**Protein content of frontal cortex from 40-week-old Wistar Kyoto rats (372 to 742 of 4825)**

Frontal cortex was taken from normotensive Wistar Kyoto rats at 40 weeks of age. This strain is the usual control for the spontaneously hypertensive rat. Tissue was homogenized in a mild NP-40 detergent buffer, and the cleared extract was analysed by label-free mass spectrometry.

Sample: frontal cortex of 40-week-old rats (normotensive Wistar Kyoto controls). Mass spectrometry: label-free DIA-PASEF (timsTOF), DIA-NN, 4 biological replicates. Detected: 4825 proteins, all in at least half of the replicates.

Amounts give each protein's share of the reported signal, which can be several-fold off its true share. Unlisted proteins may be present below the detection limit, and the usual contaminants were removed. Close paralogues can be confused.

| rank | symbol | protein | amount (%) |
| --- | --- | --- | --- |
| 372 | Dtd1 | D-aminoacyl-tRNA deacylase | 0.052 |
| 373 | Amph | Amphiphysin | 0.052 |
| 374 | Dlst | Dihydrolipoyllysine-residue succinyltransferase component of 2-oxoglutarate dehydrogenase complex, mitochondrial | 0.052 |
| 375 | Cfl2 | Cofilin 2 | 0.052 |
| 376 | Dmxl2 | Dmx-like 2 | 0.052 |
| 377 | Hnrnpk | Heterogeneous nuclear ribonucleoprotein K | 0.051 |
| 378 | Ywhaq | 14-3-3 protein theta | 0.051 |
| 379 | Caprin1 | Caprin-1 | 0.051 |
| 380 | Ran | GTP-binding nuclear protein Ran | 0.051 |
| 381 | Oat | Ornithine aminotransferase, mitochondrial | 0.051 |
| 382 | Ahcyl1 | S-adenosylhomocysteine hydrolase-like protein 1 | 0.051 |
| 383 | Slc25a22 | Mitochondrial glutamate carrier 1 | 0.051 |
| 384 | Atp6v1f | V-type proton ATPase subunit F | 0.051 |
| 385 | Gstp1 | Glutathione S-transferase P | 0.051 |
| 386 | Pabpc1 | Polyadenylate-binding protein 1 | 0.05 |
| 387 | Fkbp1a | Peptidyl-prolyl cis-trans isomerase FKBP1A | 0.05 |
| 388 | Pafah1b1 | Platelet-activating factor acetylhydrolase IB subunit alpha | 0.05 |
| 389 | Arsa | Arylsulfatase A | 0.05 |
| 390 | Capza2 | F-actin-capping protein subunit alpha-2 | 0.05 |
| 391 | Adk | Adenosine kinase | 0.05 |
| 392 | Gnb2 | Guanine nucleotide-binding protein G(I)/G(S)/G(T) subunit beta-2 | 0.05 |
| 393 | Add1 | Alpha-adducin | 0.05 |
| 394 | Sh3glb2 | Endophilin-B2 | 0.05 |
| 395 | Ahcy | Adenosylhomocysteinase | 0.05 |
| 396 | Atp5mf | ATP synthase F(0) complex subunit f, mitochondrial | 0.05 |
| 397 | Scn2a | Sodium channel protein type 2 subunit alpha | 0.05 |
| 398 | Ndufv1 | NADH dehydrogenase [ubiquinone] flavoprotein 1, mitochondrial | 0.049 |
| 399 | Pgm1 | Phosphoglucomutase-1 | 0.049 |
| 400 | Fabp3 | Fatty acid-binding protein, heart | 0.049 |
| 401 | Septin6 | Isoform of A0A8I6AA08, Septin | 0.048 |
| 402 | Rps23 | Small ribosomal subunit protein uS12 | 0.048 |
| 403 | Dusp3 | Dual specificity protein phosphatase | 0.048 |
| 404 | Gnb5 | Guanine nucleotide-binding protein subunit beta-5 | 0.048 |
| 405 | P4hb | Protein disulfide-isomerase | 0.048 |
| 406 | Pin1 | Isoform of A0A8I6GJ67, Peptidyl-prolyl cis-trans isomerase | 0.048 |
| 407 | Sri | Isoform of A0A8I5Y9M9, Sorcin | 0.048 |
| 408 | Dctn2 | Dynactin subunit 2 | 0.048 |
| 409 | Mpp2 | MAGUK p55 subfamily member 2 | 0.048 |
| 410 | Rps21 | Small ribosomal subunit protein eS21 | 0.048 |
| 411 | Rps20 | Small ribosomal subunit protein uS10 | 0.048 |
| 412 | Cct5 | T-complex protein 1 subunit epsilon | 0.048 |
| 413 | Gnb3 | Guanine nucleotide-binding protein G(I)/G(S)/G(T) subunit beta-3 | 0.048 |
| 414 | Rph3a | Rabphilin-3A | 0.048 |
| 415 | Wars1 | Tryptophan--tRNA ligase, cytoplasmic | 0.047 |
| 416 | Pvalb | Parvalbumin alpha | 0.047 |
| 417 | Dpysl3 | Dihydropyrimidinase-related protein 3 | 0.047 |
| 418 | Psmc1 | 26S proteasome regulatory subunit 4 | 0.047 |
| 419 | Camk2b | Calcium/calmodulin-dependent protein kinase type II subunit beta | 0.047 |
| 420 | Eef1a1 | Elongation factor 1-alpha 1 | 0.047 |
| 421 | Tpt1 | Translationally-controlled tumor protein | 0.046 |
| 422 | Rpl5 | Large ribosomal subunit protein uL18 | 0.046 |
| 423 | Cox6b1 | Isoform of P80430, Cytochrome c oxidase subunit | 0.046 |
| 424 | Cct7 | T-complex protein 1 subunit eta | 0.046 |
| 425 | Rgs7 | Regulator of G-protein signaling 7 | 0.046 |
| 426 | Dync1li1 | Cytoplasmic dynein 1 light intermediate chain 1 | 0.046 |
| 427 | Ppfia3 | Liprin-alpha-3 | 0.046 |
| 428 | Cbr3 | Carbonyl reductase [NADPH] 3 | 0.046 |
| 429 | Ddah1 | N(G),N(G)-dimethylarginine dimethylaminohydrolase 1 | 0.046 |
| 430 | Abhd12 | Lysophosphatidylserine lipase ABHD12 | 0.046 |
| 431 | Pdxp | Chronophin | 0.046 |
| 432 | Tmem65 | Isoform of A1L1L9, Transmembrane protein 65 | 0.046 |
| 433 | Camkk1 | Calcium/calmodulin-dependent protein kinase kinase 1 | 0.046 |
| 434 | Dynll2 | Dynein light chain 2, cytoplasmic | 0.046 |
| 435 | Cadm4 | Cell adhesion molecule 4 | 0.046 |
| 436 | Ctbp1 | C-terminal-binding protein 1 | 0.046 |
| 437 | Aars1 | Alanine--tRNA ligase, cytoplasmic | 0.046 |
| 438 | Ablim1 | Isoform of A0A8I5Y6A1, Actin-binding LIM protein 1 | 0.045 |
| 439 | Syngr1 | Synaptogyrin-1 | 0.045 |
| 440 | Nedd8 | Ubiquitin-like protein NEDD8 | 0.045 |
| 441 | Ndufs2 | NADH dehydrogenase [ubiquinone] iron-sulfur protein 2, mitochondrial | 0.045 |
| 442 | Ftl1/Ripor2 | Ferritin light chain 1 | 0.045 |
| 443 | Ncdn | Neurochondrin | 0.045 |
| 444 | Ndufc2 | NADH dehydrogenase [ubiquinone] 1 subunit C2 | 0.045 |
| 445 | Dgki | Diacylglycerol kinase iota | 0.045 |
| 446 | Prkacb | cAMP-dependent protein kinase catalytic subunit beta | 0.045 |
| 447 | Sult4a1 | Sulfotransferase 4A1 | 0.045 |
| 448 | Sdhb | Succinate dehydrogenase [ubiquinone] iron-sulfur subunit, mitochondrial | 0.045 |
| 449 | Uqcrfs1 | Cytochrome b-c1 complex subunit Rieske, mitochondrial | 0.044 |
| 450 | Camkk2 | Calcium/calmodulin-dependent protein kinase kinase 2 | 0.044 |
| 451 | Pdcd6 | Programmed cell death protein 6 | 0.044 |
| 452 | Acly | ATP-citrate synthase | 0.044 |
| 453 | Ppp2cb | Serine/threonine-protein phosphatase 2A catalytic subunit beta isoform | 0.044 |
| 454 | Acad10 | Isoform of P11884, Acyl-CoA dehydrogenase family, member 10 | 0.044 |
| 455 | Eif4a2 | Eukaryotic initiation factor 4A-II | 0.044 |
| 456 | Ndufs1 | NADH-ubiquinone oxidoreductase 75 kDa subunit, mitochondrial | 0.044 |
| 457 | Ndufa2 | NADH dehydrogenase [ubiquinone] 1 alpha subcomplex subunit 2 | 0.044 |
| 458 | Kif5c | Kinesin heavy chain isoform 5C | 0.044 |
| 459 | Hnrnpu | Heterogeneous nuclear ribonucleoprotein U | 0.044 |
| 460 | Septin8 | Septin-8 | 0.044 |
| 461 | Maob | Amine oxidase [flavin-containing] B | 0.044 |
| 462 | Mapk3 | Mitogen-activated protein kinase 3 | 0.044 |
| 463 | Rab2b | RAB2B, member RAS oncogene family | 0.043 |
| 464 | Aldh9a1 | 4-trimethylaminobutyraldehyde dehydrogenase | 0.043 |
| 465 | Rtcb | RNA-splicing ligase RtcB homolog | 0.043 |
| 466 | Prkce | Protein kinase C epsilon type | 0.043 |
| 467 | Cct6a | Chaperonin containing TCP1 subunit 6A | 0.043 |
| 468 | Fh | Fumarate hydratase, mitochondrial | 0.043 |
| 469 | Plxna4 | Plexin A4 | 0.043 |
| 470 | Map2k1 | Dual specificity mitogen-activated protein kinase kinase 1 | 0.043 |
| 471 | Rab1b | Ras-related protein Rab-1B | 0.043 |
| 472 | Gng12 | Isoform of G3V6P8, Guanine nucleotide-binding protein subunit gamma | 0.043 |
| 473 | Lasp1 | LIM and SH3 domain protein 1 | 0.043 |
| 474 | Dpp6 | A-type potassium channel modulatory protein DPP6 | 0.043 |
| 475 | Hnrnph2 | Heterogeneous nuclear ribonucleoprotein H2 | 0.043 |
| 476 | Cct8 | T-complex protein 1 subunit theta | 0.043 |
| 477 | Ppp1cb | Serine/threonine-protein phosphatase PP1-beta catalytic subunit | 0.042 |
| 478 | Rab14 | Ras-related protein Rab-14 | 0.042 |
| 479 | Slc8a2 | Sodium/calcium exchanger 2 | 0.042 |
| 480 | 6430548M08Rikl | Similar to RIKEN cDNA 6430548M08 | 0.042 |
| 481 | Cadm1 | Cell adhesion molecule 1 | 0.042 |
| 482 | Atp5f1e | ATP synthase F(1) complex subunit epsilon, mitochondrial | 0.042 |
| 483 | Syncrip | Heterogeneous nuclear ribonucleoprotein Q | 0.042 |
| 484 | Actr3 | Actin-related protein 3 | 0.042 |
| 485 | Dpysl5 | Dihydropyrimidinase-related protein 5 | 0.042 |
| 486 | Me3 | Malic enzyme | 0.042 |
| 487 | Rhob | Rho-related GTP-binding protein RhoB | 0.042 |
| 488 | Ntrk2 | BDNF/NT-3 growth factors receptor | 0.042 |
| 489 | Napa | Alpha-soluble NSF attachment protein | 0.042 |
| 490 | Pfn2 | Profilin-2 | 0.042 |
| 491 | Prkar1a | cAMP-dependent protein kinase type I-alpha regulatory subunit | 0.042 |
| 492 | Stam | Isoform of B5DF55, Signal transducing adaptor molecule | 0.042 |
| 493 | Rnpep | Aminopeptidase B | 0.041 |
| 494 | Atox1 | Copper transport protein ATOX1 | 0.041 |
| 495 | Aldh2 | Aldehyde dehydrogenase, mitochondrial | 0.041 |
| 496 | Hnrnpd | Heterogeneous nuclear ribonucleoprotein D0 | 0.041 |
| 497 | Arpc3 | Actin-related protein 2/3 complex subunit 3 | 0.041 |
| 498 | Ap2a1 | Isoform of A0A8I6A4J2, AP-2 complex subunit alpha | 0.041 |
| 499 | Smap1 | Small ArfGAP 1 | 0.041 |
| 500 | Synpr | Synaptoporin | 0.041 |
| 501 | Glod4 | Glyoxalase domain-containing protein 4 | 0.041 |
| 502 | Acy1a | Aminoacylase-1A | 0.041 |
| 503 | Rala | Ras-related protein Ral-A | 0.041 |
| 504 | Slc25a12 | Electrogenic aspartate/glutamate antiporter SLC25A12, mitochondrial | 0.041 |
| 505 | Akr1a1 | Aldo-keto reductase family 1 member A1 | 0.04 |
| 506 | Cadm3 | Cell adhesion molecule 3 | 0.04 |
| 507 | Hapln4 | Hyaluronan and proteoglycan link protein 4 | 0.04 |
| 508 | Dnpep | Aspartyl aminopeptidase | 0.04 |
| 509 | Slc30a3 | Probable proton-coupled zinc antiporter SLC30A3 | 0.04 |
| 510 | Aprt | Adenine phosphoribosyltransferase | 0.04 |
| 511 | Ndrg3 | Protein NDRG3 | 0.04 |
| 512 | Prpsap2 | Phosphoribosyl pyrophosphate synthase-associated protein 2 | 0.04 |
| 513 | Slc4a10 | Sodium-driven chloride bicarbonate exchanger | 0.04 |
| 514 | Lypla2 | Acyl-protein thioesterase 2 | 0.04 |
| 515 | Cox7a2 | Cytochrome c oxidase subunit 7A2, mitochondrial | 0.039 |
| 516 | Abr | Active breakpoint cluster region-related protein | 0.039 |
| 517 | Lsamp | Limbic system-associated membrane protein | 0.039 |
| 518 | Map2k4 | Isoform of Q4KSH6, Mitogen activated protein kinase kinase 4 | 0.039 |
| 519 | Cand1 | Cullin-associated NEDD8-dissociated protein 1 | 0.039 |
| 520 | Rack1 | Small ribosomal subunit protein RACK1 | 0.039 |
| 521 | Oscp1 | Isoform of Q4QQS3, Organic solute carrier partner 1 | 0.039 |
| 522 | Arfgap1 | ADP-ribosylation factor GTPase-activating protein 1 | 0.039 |
| 523 | Csrp1 | Cysteine and glycine-rich protein 1 | 0.039 |
| 524 | Ppp2r2a | Serine/threonine-protein phosphatase 2A 55 kDa regulatory subunit B alpha isoform | 0.039 |
| 525 | Rtn1 | Reticulon-1 | 0.039 |
| 526 | Tmed10 | Transmembrane emp24 domain-containing protein 10 | 0.039 |
| 527 | Tollip | Toll-interacting protein | 0.038 |
| 528 | Sfpq | Isoform of A0A8I6GFD8, Splicing factor proline and glutamine rich | 0.038 |
| 529 | Cd47 | Leukocyte surface antigen CD47 | 0.038 |
| 530 | Gstm5 | Glutathione S-transferase Mu 5 | 0.038 |
| 531 | Rpl3 | Large ribosomal subunit protein uL3 | 0.038 |
| 532 | Lrp1 | Prolow-density lipoprotein receptor-related protein 1 | 0.038 |
| 533 | Mapre2 | Microtubule-associated protein RP/EB family member 2 | 0.038 |
| 534 | Sh3glb1 | Endophilin-B1 | 0.038 |
| 535 | Prdx4 | Peroxiredoxin-4 | 0.038 |
| 536 | Camk2g | Calcium/calmodulin-dependent protein kinase type II subunit gamma | 0.038 |
| 537 | Arl6ip5 | PRA1 family protein 3 | 0.038 |
| 538 | Tomm70 | Mitochondrial import receptor subunit TOM70 | 0.038 |
| 539 | Rab7a | Ras-related protein Rab-7a | 0.038 |
| 540 | Tpm1 | Tropomyosin alpha-1 chain | 0.037 |
| 541 | Vps35 | Vacuolar protein sorting-associated protein 35 | 0.037 |
| 542 | Mapre3 | Microtubule-associated protein RP/EB family member 3 | 0.037 |
| 543 | Uqcrh | Cytochrome b-c1 complex subunit 6, mitochondrial | 0.037 |
| 544 | Macf1 | Microtubule-actin cross-linking factor 1 | 0.037 |
| 545 | Cmpk1 | UMP-CMP kinase | 0.037 |
| 546 | Aldh5a1 | Succinate-semialdehyde dehydrogenase, mitochondrial | 0.037 |
| 547 | Dclk1 | Isoform of O08875, Doublecortin-like kinase 1 | 0.037 |
| 548 | Cndp2 | Cytosolic non-specific dipeptidase | 0.037 |
| 549 | Hgs | Hepatocyte growth factor-regulated tyrosine kinase substrate | 0.037 |
| 550 | Fth1 | Ferritin heavy chain | 0.037 |
| 551 | Vapb | Vesicle-associated membrane protein-associated protein B | 0.037 |
| 552 | Pithd1 | PITH domain containing 1 | 0.037 |
| 553 | Rps6 | Small ribosomal subunit protein eS6 | 0.037 |
| 554 | Ahnak | AHNAK nucleoprotein | 0.037 |
| 555 | Lin7a | Protein lin-7 homolog A | 0.037 |
| 556 | Fkbp3 | Isoform of G3V6L9, peptidylprolyl isomerase | 0.037 |
| 557 | Ptpn11 | Tyrosine-protein phosphatase non-receptor type 11 | 0.036 |
| 558 | Sh3bgrl3 | SH3 domain-binding glutamic acid-rich-like protein 3 | 0.036 |
| 559 | Grb2 | Growth factor receptor-bound protein 2 | 0.036 |
| 560 | Tpp2 | Tripeptidyl-peptidase 2 | 0.036 |
| 561 | Rtn4 | Reticulon-4 | 0.036 |
| 562 | Acsl6 | Long-chain-fatty-acid--CoA ligase 6 | 0.036 |
| 563 | Psmc6 | Proteasome 26S subunit, ATPase 6 | 0.036 |
| 564 | Dnajc5 | DnaJ homolog subfamily C member 5 | 0.036 |
| 565 | Pepd | Xaa-Pro dipeptidase | 0.036 |
| 566 | Septin4 | Septin-4 | 0.036 |
| 567 | Acot7 | Cytosolic acyl coenzyme A thioester hydrolase | 0.036 |
| 568 | Cct3 | T-complex protein 1 subunit gamma | 0.036 |
| 569 | Efhd2 | EF-hand domain-containing protein D2 | 0.036 |
| 570 | Ppid | Peptidyl-prolyl cis-trans isomerase D | 0.036 |
| 571 | Hmgb1 | High mobility group protein B1 | 0.035 |
| 572 | Immt | MICOS complex subunit Mic60 | 0.035 |
| 573 | Sparcl1 | SPARC-like protein 1 | 0.035 |
| 574 | Nans | Isoform of B1WC26, N-acetylneuraminate synthase | 0.035 |
| 575 | Cct2 | T-complex protein 1 subunit beta | 0.035 |
| 576 | Dctn1 | Dynactin subunit 1 | 0.035 |
| 577 | Marcks | Myristoylated alanine-rich C-kinase substrate | 0.035 |
| 578 | Tpp1 | Tripeptidyl-peptidase 1 | 0.035 |
| 579 | Eprs1 | Isoform of A0A8I6GJ92, Glutamyl-prolyl-tRNA synthetase | 0.035 |
| 580 | Dpp10 | Inactive dipeptidyl peptidase 10 | 0.035 |
| 581 | Tst | Thiosulfate sulfurtransferase | 0.035 |
| 582 | Hpcal4 | Hippocalcin-like protein 4 | 0.035 |
| 583 | Tf | Serotransferrin | 0.035 |
| 584 | Cspg5 | Chondroitin sulfate proteoglycan 5 | 0.035 |
| 585 | Psma5 | Proteasome subunit alpha type-5 | 0.034 |
| 586 | Eef2 | Elongation factor 2 | 0.034 |
| 587 | Phb1 | Prohibitin 1 | 0.034 |
| 588 | Ap1b1 | AP-1 complex subunit beta-1 | 0.034 |
| 589 | Bsn | Protein bassoon | 0.034 |
| 590 | Pacs1 | Phosphofurin acidic cluster sorting protein 1 | 0.034 |
| 591 | Ntm | Neurotrimin | 0.034 |
| 592 | Epb41l1 | Band 4.1-like protein 1 | 0.034 |
| 593 | Ndufb4 | Isoform of A0A8I5ZPY8, NADH dehydrogenase [ubiquinone] 1 beta subcomplex subunit 4 | 0.034 |
| 594 | Anp32a | Acidic leucine-rich nuclear phosphoprotein 32 family member A | 0.034 |
| 595 | Pak1 | Serine/threonine-protein kinase PAK 1 | 0.034 |
| 596 | Nckap1 | Nck-associated protein 1 | 0.034 |
| 597 | Caskin1 | Caskin-1 | 0.034 |
| 598 | Coasy | Coenzyme A synthase | 0.033 |
| 599 | Cracdl | CRACD like | 0.033 |
| 600 | Scamp1 | Secretory carrier-associated membrane protein 1 | 0.033 |
| 601 | Get3 | ATPase Get3 | 0.033 |
| 602 | Ganab | Isoform of D3ZAN3, Glucosidase II alpha subunit | 0.033 |
| 603 | Hnrnpul1 | Heterogeneous nuclear ribonucleoprotein U-like 1 | 0.033 |
| 604 | Ap3s1 | Isoform of A0A8I6AKR4, AP complex subunit sigma | 0.033 |
| 605 | Atp5me | ATP synthase F(0) complex subunit e, mitochondrial | 0.033 |
| 606 | Eloc | Elongin-C | 0.033 |
| 607 | Scai | Isoform of A0A8I6GB80, Suppressor of cancer cell invasion | 0.033 |
| 608 | Arl8b | ADP-ribosylation factor-like protein 8B | 0.033 |
| 609 | Mt-co2 | Cytochrome c oxidase subunit 2 | 0.033 |
| 610 | Rab5a | Ras-related protein Rab-5A | 0.033 |
| 611 | Usp5 | Ubiquitin carboxyl-terminal hydrolase | 0.033 |
| 612 | Txn | Thioredoxin | 0.033 |
| 613 | Scp2 | Sterol carrier protein 2 | 0.033 |
| 614 | Cap2 | Adenylyl cyclase-associated protein 2 | 0.033 |
| 615 | Iars2 | isoleucine--tRNA ligase | 0.033 |
| 616 | Vps29 | Vacuolar protein sorting-associated protein 29 | 0.032 |
| 617 | Sfxn5 | Sideroflexin-5 | 0.032 |
| 618 | Actr1b | Actin related protein 1B | 0.032 |
| 619 | Dlg4 | Disks large homolog 4 | 0.032 |
| 620 | Pex5l | PEX5-related protein | 0.032 |
| 621 | Hadha | Trifunctional enzyme subunit alpha, mitochondrial | 0.032 |
| 622 | Rps12 | Small ribosomal subunit protein eS12 | 0.032 |
| 623 | Sars1 | Serine--tRNA ligase, cytoplasmic | 0.032 |
| 624 | Slc12a5 | Solute carrier family 12 member 5 | 0.032 |
| 625 | Grm2 | Metabotropic glutamate receptor 2 | 0.032 |
| 626 | Dnm3 | Dynamin-3 | 0.032 |
| 627 | Psmb1 | Proteasome subunit beta type-1 | 0.032 |
| 628 | Ndufa5 | NADH dehydrogenase [ubiquinone] 1 alpha subcomplex subunit 5 | 0.032 |
| 629 | Pafah1b2 | Platelet-activating factor acetylhydrolase IB subunit alpha2 | 0.032 |
| 630 | H1-4 | Histone H1.4 | 0.032 |
| 631 | Aldh6a1 | Methylmalonate-semialdehyde/malonate-semialdehyde dehydrogenase [acylating], mitochondrial | 0.032 |
| 632 | Gpr158 | Metabotropic glycine receptor | 0.032 |
| 633 | Rab39a | RAB39A, member RAS oncogene family | 0.032 |
| 634 | Fabp7 | Fatty acid-binding protein, brain | 0.032 |
| 635 | Tagln | Transgelin | 0.032 |
| 636 | Lgals1 | Galectin-1 | 0.032 |
| 637 | Dbnl | Drebrin-like protein | 0.032 |
| 638 | Coro1a | Coronin-1A | 0.031 |
| 639 | Ncam2 | Isoform of F1M8G9, Neural cell adhesion molecule 2 | 0.031 |
| 640 | Tmsb4x | Thymosin beta-4 | 0.031 |
| 641 | Anxa3 | Annexin A3 | 0.031 |
| 642 | Kcna2 | Potassium voltage-gated channel subfamily A member 2 | 0.031 |
| 643 | Coq9 | Ubiquinone biosynthesis protein COQ9, mitochondrial | 0.031 |
| 644 | Epdr1 | Mammalian ependymin-related protein 1 | 0.031 |
| 645 | Phb2 | Prohibitin-2 | 0.031 |
| 646 | Ndufb5 | NADH dehydrogenase [ubiquinone] 1 beta subcomplex subunit 5, mitochondrial | 0.031 |
| 647 | Lancl1 | Glutathione S-transferase LANCL1 | 0.031 |
| 648 | Ppm1a | Protein phosphatase 1A | 0.031 |
| 649 | Rcn2 | Reticulocalbin-2 | 0.031 |
| 650 | Auh | Methylglutaconyl-CoA hydratase, mitochondrial | 0.031 |
| 651 | Ube2v2 | Ubiquitin-conjugating enzyme E2 variant 2 | 0.031 |
| 652 | Ptprz1 | Receptor-type tyrosine-protein phosphatase zeta | 0.031 |
| 653 | Madd | MAP kinase-activating death domain protein | 0.031 |
| 654 | Pdia6 | Protein disulfide-isomerase A6 | 0.031 |
| 655 | Rpl7a | Large ribosomal subunit protein eL8 | 0.031 |
| 656 | Prkar2a | cAMP-dependent protein kinase type II-alpha regulatory subunit | 0.031 |
| 657 | Cbs | Cystathionine beta-synthase | 0.03 |
| 658 | Ahsa1 | Activator of Hsp90 ATPase activity 1 | 0.03 |
| 659 | Scamp5 | Secretory carrier-associated membrane protein 5 | 0.03 |
| 660 | Ogdhl | 2-oxoglutarate dehydrogenase-like, mitochondrial | 0.03 |
| 661 | Tmx3 | Thioredoxin-related transmembrane protein 3 | 0.03 |
| 662 | Txndc12 | Thioredoxin domain-containing protein 12 | 0.03 |
| 663 | Crk | Adapter molecule crk | 0.03 |
| 664 | Trappc3 | Trafficking protein particle complex subunit 3 | 0.03 |
| 665 | Cd9 | CD9 antigen | 0.03 |
| 666 | Ndufv2 | NADH dehydrogenase [ubiquinone] flavoprotein 2, mitochondrial | 0.03 |
| 667 | Gdi2 | Rab GDP dissociation inhibitor beta | 0.03 |
| 668 | Impa1 | Inositol monophosphatase 1 | 0.03 |
| 669 | Gars1 | Glycine--tRNA ligase | 0.03 |
| 670 | Ube2i | SUMO-conjugating enzyme UBC9 | 0.03 |
| 671 | Hsd17b10 | 3-hydroxyacyl-CoA dehydrogenase type-2 | 0.03 |
| 672 | Rps19 | Small ribosomal subunit protein eS19 | 0.03 |
| 673 | Nap1l4 | Nucleosome assembly protein 1-like 4 | 0.03 |
| 674 | Rpl13 | Large ribosomal subunit protein eL13 | 0.03 |
| 675 | Gdap1l1 | Ganglioside-induced differentiation-associated protein 1-like 1 | 0.03 |
| 676 | Ddx3y | Isoform of A0A8I6A7A4, RNA helicase | 0.03 |
| 677 | Prrt2 | Proline-rich transmembrane protein 2 | 0.03 |
| 678 | Kras | GTPase KRas | 0.03 |
| 679 | Ube2l3 | Ube2l3 protein | 0.029 |
| 680 | Pfas | phosphoribosylformylglycinamidine synthase | 0.029 |
| 681 | Gpx1 | Glutathione peroxidase 1 | 0.029 |
| 682 | Akap2 | Isoform of Q5U301, A-kinase anchoring protein 2 | 0.029 |
| 683 | Rap1b | Ras-related protein Rap-1b | 0.029 |
| 684 | Rock2 | Rho-associated protein kinase 2 | 0.029 |
| 685 | Rap1a | Ras-related protein Rap-1A | 0.029 |
| 686 | Kctd16 | Potassium channel tetramerization domain containing 16 | 0.029 |
| 687 | Sfxn3 | Sideroflexin-3 | 0.029 |
| 688 | Vim | Vimentin | 0.029 |
| 689 | Acta1 | Actin, alpha skeletal muscle | 0.029 |
| 690 | Srcin1 | SRC kinase signaling inhibitor 1 | 0.029 |
| 691 | Impact | Protein IMPACT | 0.029 |
| 692 | Actr1a | Alpha-centractin | 0.029 |
| 693 | Psme1 | Proteasome activator complex subunit 1 | 0.029 |
| 694 | Ola1 | Obg-like ATPase 1 | 0.029 |
| 695 | Farsa | Phenylalanine--tRNA ligase alpha subunit | 0.029 |
| 696 | Ugp2 | UTP--glucose-1-phosphate uridylyltransferase | 0.029 |
| 697 | Hras | GTPase HRas | 0.029 |
| 698 | Plpbp | Isoform of D3ZCA0, Pyridoxal phosphate homeostasis protein | 0.029 |
| 699 | Basp1 | Brain acid soluble protein 1 | 0.029 |
| 700 | Cyb5a | Cytochrome b5 | 0.029 |
| 701 | Ndufb7 | NADH dehydrogenase [ubiquinone] 1 beta subcomplex subunit 7 | 0.028 |
| 702 | Alcam | CD166 antigen | 0.028 |
| 703 | Atp2b3 | Plasma membrane calcium-transporting ATPase 3 | 0.028 |
| 704 | Syt3 | Synaptotagmin-3 | 0.028 |
| 705 | Sh3gl1 | Endophilin-A2 | 0.028 |
| 706 | Igsf8 | Immunoglobulin superfamily, member 8 | 0.028 |
| 707 | Pygm | Glycogen phosphorylase, muscle form | 0.028 |
| 708 | Pgd | 6-phosphogluconate dehydrogenase, decarboxylating | 0.028 |
| 709 | Syn3 | Synapsin-3 | 0.028 |
| 710 | Rpl17 | Large ribosomal subunit protein uL22 | 0.028 |
| 711 | Wdr37 | WD repeat domain 37 | 0.028 |
| 712 | Ndufs6l1 | Isoform of M0RAX2, NADH dehydrogenase (ubiquinone) Fe-S protein 6 | 0.028 |
| 713 | Eif4a1 | Isoform of Q6P3V8, ATP-dependent RNA helicase | 0.028 |
| 714 | Aldh7a1 | Alpha-aminoadipic semialdehyde dehydrogenase | 0.028 |
| 715 | Dctn3 | Isoform of A0A8I5YB95, Dynactin subunit 3 | 0.028 |
| 716 | Mgll | Monoglyceride lipase | 0.028 |
| 717 | Atl1 | Atlastin-1 | 0.028 |
| 718 | Nefm | Neurofilament medium polypeptide | 0.028 |
| 719 | Abhd11 | Abhydrolase domain containing 11 | 0.028 |
| 720 | Gpd1l1 | Glycerol-3-phosphate dehydrogenase | 0.028 |
| 721 | Psmd3 | Isoform of A0A8I5ZNE7, Proteasome (Prosome, macropain) 26S subunit, non-ATPase, 3 | 0.028 |
| 722 | Rpl29 | Large ribosomal subunit protein eL29 | 0.028 |
| 723 | Vcan | Versican core protein | 0.028 |
| 724 | Rap1gds1 | Rap1 GTPase-GDP dissociation stimulator 1 | 0.028 |
| 725 | Ube2m | Ubiquitin-conjugating enzyme E2M | 0.028 |
| 726 | Vars1 | Valine--tRNA ligase | 0.027 |
| 727 | Phactr1 | Phosphatase and actin regulator 1 | 0.027 |
| 728 | Ncald | Neurocalcin-delta | 0.027 |
| 729 | Rars1 | Arginine--tRNA ligase, cytoplasmic | 0.027 |
| 730 | Epn1 | Epsin-1 | 0.027 |
| 731 | Iqsec1 | IQ motif and SEC7 domain-containing protein 1 | 0.027 |
| 732 | Ina | Alpha-internexin | 0.027 |
| 733 | Hebp1 | Heme binding protein 1 | 0.027 |
| 734 | Letm1 | Mitochondrial proton/calcium exchanger protein | 0.027 |
| 735 | Ranbp1 | RAN binding protein 1 | 0.027 |
| 736 | Prkca | Protein kinase C alpha type | 0.027 |
| 737 | Csnk2a1 | Casein kinase II subunit alpha | 0.027 |
| 738 | Psmd4 | 26S proteasome non-ATPase regulatory subunit 4 | 0.027 |
| 739 | Pgp | Glycerol-3-phosphate phosphatase | 0.027 |
| 740 | Gclc | Glutamate--cysteine ligase catalytic subunit | 0.027 |
| 741 | Psmc5 | 26S proteasome regulatory subunit 8 | 0.027 |
| 742 | Sacs | Sacsin molecular chaperone | 0.027 |